**Caenorhabditis elegans CELE_T04A11.1 (Phenazine biosynthesis-like domain-containing protein)**

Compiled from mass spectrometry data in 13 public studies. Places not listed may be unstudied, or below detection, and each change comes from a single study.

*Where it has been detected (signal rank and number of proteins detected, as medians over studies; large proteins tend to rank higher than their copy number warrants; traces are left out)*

young adult  #1800 of 4900 (1 study)
L4 larva  #1100 of 1700 (1 study)
larva  #1800 of 3300 (1 study)
dauer larva  #1800 of 3100 (1 study)
whole organism  #2800 of 5100 (3 studies, 2300 to 3500)
whole body  #3200 of 5100 (3 studies, 2300 to 3400)
whole animal  #3300 of 5000 (3 studies, 2700 to 3800)

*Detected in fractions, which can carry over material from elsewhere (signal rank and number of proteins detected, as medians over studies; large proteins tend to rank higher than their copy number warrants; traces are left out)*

whole-animal lysate, soluble fraction  #840 of 4000 (1 study)

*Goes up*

ptl-1(ok621) knockout vs wild type, in whole adult Caenorhabditis elegans worms at day 2: 2.2× (n=3)

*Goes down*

tent-5(tm3504) mutant vs wild type, in whole L4 larvae of Caenorhabditis elegans: 1.6× (n=8)